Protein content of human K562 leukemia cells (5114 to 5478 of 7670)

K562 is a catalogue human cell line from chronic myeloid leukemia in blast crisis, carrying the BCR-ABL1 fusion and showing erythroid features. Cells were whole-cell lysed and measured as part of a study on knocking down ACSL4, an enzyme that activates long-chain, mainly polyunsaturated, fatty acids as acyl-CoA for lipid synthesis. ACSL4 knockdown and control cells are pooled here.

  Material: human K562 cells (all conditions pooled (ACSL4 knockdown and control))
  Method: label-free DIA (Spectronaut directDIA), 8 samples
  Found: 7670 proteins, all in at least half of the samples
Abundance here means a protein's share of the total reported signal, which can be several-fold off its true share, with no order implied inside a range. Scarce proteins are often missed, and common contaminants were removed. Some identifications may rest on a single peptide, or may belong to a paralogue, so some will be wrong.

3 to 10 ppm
  ACTL6B
  ADAM9
  ADPGK
  AGO3
  AKR1C3
  ALKBH1
  ALKBH7
  AMZ2
  ANAPC10
  ANKRD27
  AP3S2
  AP5M1
  APAF1
  AQP1
  ARFIP2
  ARL4A
  ARSA
  ASB6
  ASDURF
  ASPM
  ASS1
  ATP5PD
  ATP5PF
  ATP6V0D2
  ATP7B
  ATPAF1
  ATRX
  B2M
  B3GALT6
  BABAM1
  BACC1
  BAG1
  BDH1
  BLOC1S1
  BLOC1S5
  BOLA3
  BRIP1
  BRMS1
  BTRC
  C1GALT1
  C6orf120
  C6orf136
  C6orf89
  CAMSAP1
  CARNMT1
  CASKIN2
  CCDC88A
  CCDC88C
  CCNDBP1
  CD59
  CDC25C
  CDC42BPG
  CDC42EP4
  CDCA7L
  CDT1
  CENPH
  CEP350
  CEP76
  CHMP4C
  CHP1
  CIAO2B
  CLK3
  CNNM3
  CNST
  COMMD5
  CPEB4
  CRBN
  CRLS1
  CRYM
  CSNK1E
  CTCF
  CUTC
  CXorf38
  CYP20A1
  DCAF15
  DCAF6
  DDAH2
  DDHD2
  DDX60
  DECR2
  DENND10
  DENND4C
  DFFB
  DHTKD1
  DHX34
  DICER1
  DMAC2
  DMXL1
  DOCK9
  DPF3
  DPY19L1
  DTWD2
  DXO
  EIF4ENIF1
  ELAPOR2
  ENOSF1
  EPB41L4B
  EPM2AIP1
  ESCO2
  ETFRF1
  EXTL2
  FAM118A
  FAM8A1
  FAR2
  FBXO11
  FBXO30
  FBXO9
  FEM1B
  FGF2
  FHIP2A
  FLCN
  FNBP1
  FURIN
  GAA
  GALNT12
  GALT
  GFI1
  GGA1
  GGA3
  GGT1
  GINS2
  GNG12
  GNG5
  GOLGA5
  GOLGB1
  GOLIM4
  GPAT3
  GPX1
  GRAMD1A
  GSTCD
  GTPBP8
  GULP1
  GYG1
  HDDC3
  HERC1
  HERC6
  HGH1
  HGSNAT
  HINT3
  HIP1
  HKDC1
  HLCS
  HOMEZ
  HRC
  INPP4A
  IRAG2
  ISCA1
  ITPR1
  ITPRID2
  JAK1
  KDELR1
  KHDC4
  KIAA0513
  KLF3
  L3HYPDH
  LAMTOR2
  LHPP
  LIN7A
  LRRC8C
  LYSMD2
  LYZ
  MAD2L1BP
  MAD2L2
  MAGEA3
  MAP3K1
  MAX
  MCPH1
  MED13
  MEF2A
  MELK
  MFSD8
  MIEF1
  MIS18BP1
  MITD1
  MKNK1
  MOCOS
  MOCS2
  MOSPD2
  MRPL50
  MRPL51
  MT-CO1
  MT-ND5
  MTERF1
  MTG2
  MTRR
  MUTYH
  MYCBP2
  NABP1
  NARF
  NAXD
  NCOR2
  NDUFA3
  NDUFAB1
  NDUFB8
  NEK2
  NFATC3
  NFU1
  NKTR
  NOMO1
  NPRL3
  NSD2
  NSMAF
  NSMCE1
  NT5DC3
  NTHL1
  NXT2
  OBI1
  OFD1
  OGFOD3
  ORAI1
  ORC6
  ORMDL3
  OSTM1
  PANK2
  PAXIP1
  PCNT
  PDRG1
  PDZD8
  PEX16
  PHF10
  PHKA1
  PHKA2
  PHLPP1
  PIAS1
  PIBF1
  PIGG
  PITX1
  PMS1
  PNPLA6
  PNPLA8
  POFUT2
  POLE2
  POLR2M
  PON2
  PPP1R14C
  PRAME
  PRDM10
  PRR11
  PSD4
  PTGFRN
  PTPRG
  PTRH1
  PUDP
  PWWP2A
  PXK
  RAB12
  RAB33B
  RAB8B
  RAD17
  RASA3
  RBM41
  RBM45
  RBMS1
  RELCH
  RELN
  RERE
  RFWD3
  RIPK2
  RMND5A
  RNASET2
  RP2
  RPAP2
  RTN2
  RUFY3
  SELENBP1
  SERGEF
  SERINC1
  SFT2D1
  SFXN3
  SIK3
  SKOR1
  SLC30A5
  SLC35A3
  SLC35B4
  SLC38A9
  SLC39A11
  SLC39A14
  SLC9A6
  SMIM20
  SMIM26
  SMPD1
  SMTN
  SNRNP48
  SNTA1
  SNTB1
  SNX30
  SNX33
  SNX4
  SP100
  SPTBN2
  SSNA1
  STAT4
  STK11
  SUN2
  SYNRG
  SYTL4
  TAB2
  TADA2B
  TAP2
  TAPBP
  TATDN3
  TAX1BP1
  TBC1D17
  TBC1D2B
  TCF12
  TCF20
  TDP1
  TDRD3
  TDRD7
  TFDP1
  TIGAR
  TIMM8A
  TMEM101
  TMEM131
  TMEM222
  TMEM35B
  TMUB2
  TPST2
  TRIM14
  TRIM38
  TRIM58
  TRIP11
  TRMU
  TRPC4AP
  TTC5
  TTF1
  TUBB3
  TUBGCP6
  TXN2
  UBR1
  UCHL3
  UEVLD
  ULK3
  UQCRH
  USP25
  WASL
  WBP2
  WDR13
  WDR41
  WEE1
  WNK3
  XK
  XPC
  XRCC4
  XXYLT1
  YEATS2
  ZBTB2
  ZBTB33
  ZBTB34
  ZBTB7B
  ZC3H12D
  ZFAND1
  ZFYVE16
  ZFYVE26
  ZKSCAN1
  ZMIZ1
  ZMIZ2
  ZMYM2
  ZNF512B
  ZNF574
  ZNF629
  ZNF740
  ZNFX1
  ZP2
  ZSWIM8